## ADD1 (Adducin 1) in Chlorocebus sabaeus

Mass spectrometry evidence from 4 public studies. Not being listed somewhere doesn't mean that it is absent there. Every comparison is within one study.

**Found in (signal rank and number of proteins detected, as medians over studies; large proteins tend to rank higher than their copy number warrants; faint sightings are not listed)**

• COS-7 cells  #2000 of 7900 (1 study)
• Vero E6 cells  #1700 of 5100 (2 studies, 1400 to 2000)
• Vero E6 cells (Chlorocebus sabaeus with Severe acute respiratory syndrome coronavirus 2)  #1700 of 4400 (3 studies, 1200 to 1700)